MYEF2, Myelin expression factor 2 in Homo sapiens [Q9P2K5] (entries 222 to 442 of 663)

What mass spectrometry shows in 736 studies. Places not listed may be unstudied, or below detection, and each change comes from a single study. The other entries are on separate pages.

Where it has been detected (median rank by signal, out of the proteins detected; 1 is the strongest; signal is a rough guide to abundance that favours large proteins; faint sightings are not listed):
- granulosa cells | #1800 of 4600 (3 studies, 1400 to 2300)
- PNT1A cells | #2000 of 5300 (1 study)
- neuroepithelial stem cells | #1500 of 3200 (1 study)
- ERα-CALUX cells | #1900 of 4700 (1 study)
- stem cell-derived cardiomyocyte aggregates | #1700 of 4000 (1 study)
- DAOY cells | #2100 of 5900 (2 studies, 1200 to 3100)
- OV81.2 cells | #2300 of 7200 (1 study)
- KBM-7 cells | #2400 of 7500 (1 study)
- LM2 cells | #2400 of 7400 (1 study)
- TIG-3 cells | #2300 of 6700 (1 study)
- MelJuSo cells | #2300 of 6700 (1 study)
- mammary epithelial and breast cancer cell lines | #1800 of 4300 (1 study)
- melanoma tumor | #1500 of 2700 (1 study)
- paraganglioma | #1700 of 3500 (1 study)
- HEK293T cells | #2200 of 5800 (31 studies, middle half 1500 to 2500)
- Ramos cells | #2300 of 6600 (3 studies, 1800 to 4500)
- Calu-3 cells | #2500 of 7400 (2 studies, 1800 to 3100)
- premotor cortex | #1700 of 3700 (1 study)
- IGROV1 cells | #2100 of 5200 (1 study)
- Caco-2 cells | #2300 of 6300 (2 studies, 1800 to 2700)
- LUHMES cells | #2000 of 4700 (2 studies, 1600 to 2400)
- HCC1937 cells | #1800 of 4100 (1 study)
- honeycomb cyst airway | #1700 of 3500 (1 study)
- MFM223 and MDA-MB-231 cells | #2400 of 6900 (1 study)
- LX-2 cells | #2500 of 7300 (2 studies, 2100 to 2900)
- LOUCY cells | #1800 of 3600 (1 study)
- BT-20 cells | #2700 of 8100 (1 study)
- MDA-MB-231 cells | #2300 of 5800 (18 studies, middle half 2000 to 2700)
- MM.1S cells | #2300 of 6100 (4 studies, 2000 to 3900)
- Ishikawa cells | #2200 of 5400 (2 studies)
- A549 cells (Homo sapiens with Human adenovirus C serotype 5) | #2300 of 5600 (1 study)
- pancreatic cancer cells | #2300 of 5900 (2 studies, 1900 to 2800)
- QBI-293 cells | #2500 of 7000 (1 study)
- jejunal enteroids | #2500 of 6700 (1 study)
- umbilical vein endothelial cells | #2300 of 5900 (3 studies, 1800 to 2500)
- NCI-H292 cells | #2400 of 6000 (1 study)
- A549-ACE2 cells (Homo sapiens with Severe acute respiratory syndrome coronavirus 2) | #2300 of 5700 (3 studies, 2100 to 3200)
- Hep3B2.1-7 cells | #2500 of 6600 (1 study)
- NIH:OVCAR-3 cells | #2200 of 4900 (1 study)
- MRC-5 cells | #1800 of 3500 (1 study)
- SW480 cells | #2700 of 7400 (6 studies, 1500 to 3100)
- motor cortex | #1700 of 3000 (1 study)
- kidney cortex | #2400 of 6200 (1 study)
- exocrine pancreas | #2400 of 5800 (2 studies, 1900 to 2900)
- luminal progenitor cells | #2400 of 5800 (1 study)
- kidney | #2000 of 3900 (5 studies, 310 to 2100)
- A549-ACE2 cells (Homo sapiens with Severe acute respiratory syndrome-related coronavirus) | #2400 of 5700 (1 study)
- osteosarcoma cells | #2600 of 7100 (1 study)
- OCI-Ly1 cells | #2800 of 7900 (1 study)
- amniotic fluid cells | #1700 of 2700 (1 study)
- substantia nigra | #2300 of 5200 (1 study)
- U2OS cells | #2600 of 6600 (13 studies, middle half 1500 to 3000)
- KGN cells | #2100 of 4200 (2 studies, 1900 to 2300)
- fibroblasts (Homo sapiens with Murine respirovirus) | #2800 of 7300 (1 study)
- colorectal cancer organoids | #2600 of 6200 (1 study)
- MCF7-TR cells | #1800 of 3100 (1 study)
- A2780 cells | #2800 of 7300 (3 studies, 2800 to 3100)
- foreskin fibroblasts | #2800 of 7200 (1 study)
- dorsolateral prefrontal cortex | #1700 of 2800 (1 study)
- craniopharyngioma | #2000 of 3600 (1 study)
- intrahepatic cholangiocarcinoma cell lines | #1700 of 2700 (1 study)
- ReN-derived astrocytes | #1600 of 2300 (1 study)
- spleen | #1900 of 3200 (1 study)
- A1847 cells | #2200 of 4400 (1 study)
- iPSC-derived cardioids | #2300 of 4600 (1 study)
- cardiac microtissue | #1900 of 3300 (1 study)
- colon organoids | #2900 of 7500 (1 study)
- pancreas | #2600 of 6200 (3 studies, 700 to 3000)
- HSB-2 cells | #1900 of 3300 (1 study)
- CHME3 cells | #2100 of 3800 (1 study)
- pancreatic stroma | #2500 of 5300 (1 study)
- lung adenocarcinoma cells | #2900 of 7100 (2 studies, 2800 to 3000)
- U-87 MG cells | #3000 of 7900 (2 studies, 2600 to 3500)
- KURAMOCHI cells | #2400 of 5100 (1 study)
- A549-ACE2 cells | #2600 of 5700 (3 studies, 2000 to 3200)
- MD55A3 cells | #3000 of 7700 (1 study)
- Calu-3 cells (Homo sapiens with Severe acute respiratory syndrome coronavirus 2) | #3000 of 7400 (3 studies, 2100 to 3100)
- Huh7 cells (Homo sapiens with Severe acute respiratory syndrome coronavirus 2) | #2700 of 5900 (2 studies, 1900 to 3500)
- podocytes | #1900 of 2900 (1 study)
- fibroblasts (Homo sapiens with Human betaherpesvirus 5) | #2900 of 6900 (1 study)
- endothelial cells | #2300 of 4300 (1 study)
- AMO-1 cells | #2200 of 3900 (2 studies, 1700 to 2800)
- SW480 and SW620 cells | #2100 of 3700 (1 study)
- OVSAHO cells | #2500 of 5000 (1 study)
- THP-1 cells | #2800 of 6000 (9 studies, middle half 1800 to 3500)
- C-28/I2 cells | #2200 of 3800 (1 study)
- MDA-MB-468 cells | #3300 of 8200 (2 studies, 3100 to 3500)
- SUP-T1 cells | #2000 of 3100 (1 study)
- JHOC-5 cells | #3000 of 6900 (2 studies, 2600 to 3500)
- bone marrow stromal stem cells | #2200 of 3700 (1 study)
- coronary artery endothelial cells | #2500 of 4800 (2 studies, 2200 to 2900)
- hematopoietic stem cells | #2200 of 3500 (1 study)
- Expi293F cells | #2100 of 3400 (1 study)
- ES-2 cells | #2600 of 4800 (1 study)
- SK-OV-3 cells | #2300 of 3900 (1 study)
- P12-ICHIKAWA cells | #2100 of 3300 (1 study)
- SNU-423 cells | #3000 of 6600 (1 study)
- NALM-6 cells | #3400 of 8100 (1 study)
- NCI-H1650 cells | #2200 of 3300 (1 study)
- ovarian carcinoma | #2500 of 4400 (1 study)
- keratinocytes | #2300 of 3800 (1 study)
- PEER cells | #2200 of 3400 (1 study)
- hippocampal graft (Homo sapiens with Mus musculus) | #3300 of 7600 (1 study)
- endometrium | #2400 of 4000 (1 study)
- cardiac fibroblasts | #2400 of 3900 (1 study)
- UPMD2 cells | #2200 of 3200 (1 study)
- brain microvascular endothelial cells | #2700 of 5100 (4 studies, 2700 to 3200)
- MEL202 R625G-DEG cells | #3400 of 7900 (1 study)
- MIA PaCa-2 cells | #3200 of 6800 (5 studies, 2300 to 3700)
- NCI-H2030 cells | #3100 of 6500 (2 studies, 2000 to 4300)
- CD4+ T cells | #3400 of 7700 (2 studies, 2700 to 4100)
- exocrine pancreas parenchyma | #3000 of 5900 (1 study)
- THP-1 macrophages | #2900 of 5500 (3 studies, 2200 to 3300)
- cultured cancer cells | #3600 of 8300 (1 study)
- HepG2 cells | #3300 of 7200 (15 studies, middle half 2800 to 3600)
- enteroids | #3100 of 6300 (1 study)
- HPAC cells | #3100 of 6100 (1 study)
- SW620 cells | #3300 of 6800 (3 studies, 3000 to 3800)
- metastatic pancreatic ductal adenocarcinoma tumor | #3300 of 7000 (1 study)
- lentoid bodies | #3700 of 8700 (1 study)
- A375 cells | #3500 of 7400 (4 studies, 1400 to 4700)
- fibroblasts | #3500 of 7300 (3 studies, 2400 to 4600)
- CCRF-CEM cells | #2400 of 3600 (1 study)
- dermal microvascular endothelial cells | #3300 of 6500 (1 study)
- thoracic aorta | #3400 of 6800 (1 study)
- GP2d cells | #3300 of 6700 (1 study)
- SK-BR-3 cells | #3100 of 5600 (1 study)
- SUM159PT cells | #3100 of 5600 (1 study)
- giant cell tumor of bone cells | #3500 of 7000 (1 study)
- Huh7 cells | #3600 of 7600 (5 studies, 1300 to 7600)
- CD8+ CAR-T cells | #3300 of 6400 (1 study)
- MCF10A cells | #3600 of 7500 (2 studies, 2800 to 4300)
- NLF cells | #2500 of 3600 (1 study)
- occipital cortex | #2600 of 3800 (1 study)
- mobilized peripheral blood CD34+ cells | #3800 of 8300 (1 study)
- PC-3 cells | #3500 of 6900 (5 studies, 2200 to 4800)
- mesangial cells | #3500 of 6800 (1 study)
- CD34+ hematopoietic stem/progenitor cells | #3500 of 7000 (1 study)
- melanoma | #3700 of 7400 (2 studies, 3000 to 4300)
- BT40 cells | #2900 of 4600 (1 study)
- liver | #2900 of 4600 (3 studies, 1800 to 4100)
- K562 cells | #3900 of 8200 (2 studies, 2100 to 5700)
- lung microvascular endothelial cells | #3000 of 4600 (1 study)
- left ventricle | #3700 of 6700 (2 studies, 3400 to 3900)
- CD4+ CAR-T cells | #3200 of 5100 (1 study)
- HFFF2 cells (Homo sapiens with Human betaherpesvirus 5) | #3700 of 6800 (1 study)
- HFF-1 cells (Homo sapiens with Human betaherpesvirus 5) | #3200 of 5100 (1 study)
- PSN1 cells | #4300 of 8900 (1 study)
- MV4-11 cells | #4100 of 8100 (2 studies, 3300 to 4900)
- HEK293T cells (Homo sapiens with Severe acute respiratory syndrome coronavirus 2) | #3300 of 5200 (1 study)
- HFFF2 cells | #3800 of 6700 (1 study)
- colorectal tumor | #4200 of 8000 (2 studies, 2700 to 5600)
- LP-1 cells | #4200 of 8100 (1 study)
- HL-60 cells | #3600 of 5900 (1 study)
- HEL92.1.7 cells | #3600 of 5800 (1 study)
- interventricular septum | #3500 of 5400 (1 study)
- osteoblasts | #4000 of 7100 (1 study)
- EBC-1 cells | #4000 of 7100 (1 study)
- HFFF-TERT fibroblasts (Homo sapiens with Vaccinia virus) | #4000 of 6900 (2 studies, 3000 to 5000)
- choroid plexus organoids | #3800 of 6300 (1 study)
- HFFF-TERT fibroblasts | #4000 of 6900 (2 studies, 3000 to 5000)
- pancreatic tumor | #4400 of 8200 (2 studies, 4100 to 4700)
- KYSE-270 cells | #4400 of 8300 (1 study)
- HFFF-TERT fibroblasts (Homo sapiens with Human betaherpesvirus 5) | #4100 of 7000 (2 studies, 3900 to 4300)
- SaOS-2 cells | #4100 of 7000 (1 study)
- SK-MEL-2 cells | #4400 of 8000 (1 study)
- SET-2 cells | #3800 of 5900 (1 study)
- peripheral blood leukemia cells | #3700 of 5600 (1 study)
- intestinal epithelial cell monolayers | #3700 of 5500 (1 study)
- A549 cells (Homo sapiens with Influenza B virus) | #3700 of 5300 (1 study)
- SKOV3-IP1 cells | #4000 of 6300 (1 study)
- SD-1 cells | #3800 of 5700 (1 study)
- intestinal organoid monolayers (Homo sapiens with microbial community) | #4000 of 6300 (1 study)
- NCI-H1568 cells | #4300 of 7200 (1 study)
- tumor pericytes | #3800 of 5600 (1 study)
- TEX cells | #4200 of 6800 (1 study)
- WM239A cells | #4300 of 7200 (1 study)
- HFFF-TERT fibroblasts (Homo sapiens with human cytomegalovirus) | #3900 of 5800 (1 study)
- BLM cells | #4600 of 7700 (1 study)
- bone marrow mesenchymal stem cells | #4400 of 7100 (1 study)
- fibroblasts (Homo sapiens with human cytomegalovirus) | #4200 of 6600 (1 study)
- LS1034 cells | #4700 of 7900 (1 study)
- cholangiocytes | #4500 of 7500 (1 study)
- A375R cells | #4000 of 5600 (1 study)
- RCC4 cells | #4300 of 6300 (1 study)
- GAMG cells | #4700 of 7400 (1 study)
- SK-MEL-28 cells | #5800 of 11000 (1 study)
- SEM cells | #5100 of 8100 (1 study)
- synovial membrane | #4700 of 7000 (1 study)
- K029A cells | #4600 of 6600 (1 study)
- SK-MEL-147 cells | #5100 of 8000 (1 study)
- gastric cancer cell lines | #5000 of 7500 (1 study)
- liver sinusoidal endothelial cells | #4800 of 6800 (1 study)
- 1BR3-hTERT cells | #5000 of 7400 (1 study)
- JJN-3 cells | #5400 of 8400 (1 study)
- SW1463 cells | #5500 of 8600 (1 study)
- HCT116 cells | #5800 of 9000 (1 study)
- 1321N1 cells | #6600 of 11000 (1 study)
- lymphoma cell lines | #6100 of 9100 (1 study)

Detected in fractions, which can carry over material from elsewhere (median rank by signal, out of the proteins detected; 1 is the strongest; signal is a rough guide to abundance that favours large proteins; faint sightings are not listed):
- HAP1 cells, nucleus | #44 of 2400 (1 study)
- fetal cortex cerebroids, soluble ECM fraction | #100 of 2800 (1 study)
- HEK293F cells, nucleus | #350 of 5100 (1 study)
- RPE1 cells, DNA-protein cross-links | #250 of 2200 (1 study)
- H1299 cells, nuclear inclusions | #320 of 3300 (1 study)
- HEK293 cells, chromatin | #410 of 4500 (1 study)
- cerebral cortex, sarkosyl-insoluble fraction | #290 of 1800 (1 study)
- iPSC-derived cortical neurons, insoluble fraction | #420 of 3200 (1 study)
- frontal cortex, sarkosyl-insoluble fraction | #350 of 2100 (1 study)
- U2OS cells, chromatin | #480 of 3600 (2 studies, 230 to 730)
- U2OS cells, nucleus | #480 of 3100 (1 study)
- HEK293 cells, nucleoplasm | #540 of 3400 (1 study)
- coronary artery endothelial cells, nucleus | #320 of 1200 (1 study)
- angular gyrus, sarkosyl-insoluble fraction | #820 of 7500 (1 study)
- NGP cells, plasma membrane | #760 of 5500 (1 study)
- fetal cortex cerebroids, cellular CHAPS-soluble fraction | #540 of 2700 (1 study)
- kidney organoids, extracellular matrix | #640 of 3500 (1 study)
- cerebral cortex, microvessels | #940 of 6100 (1 study)
- NCI-H358 tumoroids, extracellular matrix extract | #690 of 2500 (1 study)
- RPE1 cells, chromatin | #950 of 4600 (1 study)
- foreskin fibroblasts, nucleus | #980 of 4500 (1 study)
- HEK293 cells, Sarkosyl-soluble fraction | #880 of 3300 (1 study)